== Septin6 – Septin, Rattus norvegicus ==

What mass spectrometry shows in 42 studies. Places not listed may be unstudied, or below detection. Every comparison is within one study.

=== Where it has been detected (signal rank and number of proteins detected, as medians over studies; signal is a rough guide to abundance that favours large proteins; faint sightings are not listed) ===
nucleus accumbens | no. 360 of 5900 (2 studies, 320 to 400)
visual cortex | no. 260 of 1900 (1 study)
hippocampus | no. 420 of 4400 (9 studies, middle half 290 to 580)
medial amygdala | no. 450 of 4500 (1 study)
brain | no. 400 of 3300 (4 studies, 220 to 580)
frontal cortex | no. 530 of 5800 (2 studies, 390 to 670)
bone marrow mesenchymal stromal cells | no. 690 of 7300 (1 study)
neocortex | no. 490 of 3300 (1 study)
cultured neuronal cells | no. 940 of 6300 (1 study)
spinal cord | no. 980 of 6700 (2 studies, 810 to 1200)
cortical neurons | no. 880 of 4700 (1 study)
cerebellum molecular layer | no. 940 of 5100 (1 study)
spinal dorsal horn | no. 570 of 1700 (1 study)
cerebral cortex | no. 900 of 3900 (1 study)
PC12 cells | no. 980 of 3900 (1 study)
medial prefrontal cortex | no. 1100 of 4500 (1 study)
submandibular gland | no. 1500 of 4700 (1 study)
cerebellar white matter | no. 1500 of 4900 (1 study)
trigeminal ganglion | no. 1600 of 4800 (1 study)
heart primordium | no. 2100 of 7200 (1 study)
atrial cardiomyocytes | no. 1900 of 4400 (1 study)
lung | no. 2500 of 7600 (2 studies, 2100 to 2900)
cardiomyocytes | no. 2400 of 5500 (1 study)
prostate | no. 2100 of 3900 (1 study)
primitive heart tube | no. 2900 of 7100 (1 study)
INS-1E cells | no. 3600 of 10000 (1 study)
kidney | no. 3100 of 5300 (2 studies, 1200 to 5100)

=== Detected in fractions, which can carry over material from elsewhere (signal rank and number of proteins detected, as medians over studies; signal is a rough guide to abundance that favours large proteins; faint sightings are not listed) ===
frontal cortex, synaptosomes | no. 510 of 6700 (1 study)
striatum, membranes | no. 320 of 2400 (1 study)
hippocampus, synaptoneurosomes | no. 510 of 3800 (1 study)
hippocampus, synaptosomes | no. 490 of 2100 (1 study)
brain, synaptic vesicles | no. 510 of 2300 (2 studies, 380 to 640)
INS-1E cells, cytoplasm | no. 1600 of 6800 (1 study)

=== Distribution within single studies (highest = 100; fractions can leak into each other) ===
brain 100, kidney 27, testis 21, liver 17
fractions of INS-1E cells: cytoplasm 100, whole 30, membranes 7, nucleus 6

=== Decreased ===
angiotumoroid (tumor cells plus microvascular fragments) vs tumor cell spheroid, in angiotumoroids of primary rat breast tumor cells co-cultured with adipose-derived microvascular fragments in low-attachment culture vs spheroids of primary rat breast tumor cells grown in low-attachment culture: 5.2-fold (n=4)

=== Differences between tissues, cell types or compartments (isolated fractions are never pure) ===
synaptic vesicle fraction vs synaptosome fraction, in Rattus norvegicus brain: 4.5-fold lower (n=3)
brain vs liver, in Rattus norvegicus: 5.4-fold higher (n=3)
cytoplasm vs total lysate, in Rattus norvegicus INS-1E cells: 2.6-fold higher (n=3)
membrane fraction vs total lysate, in Rattus norvegicus INS-1E cells: 5.2-fold lower (n=3)
nucleus vs total lysate, in Rattus norvegicus INS-1E cells: 5.7-fold lower (n=3)
kidney vs liver, in Rattus norvegicus: 1.5-fold higher (n=3)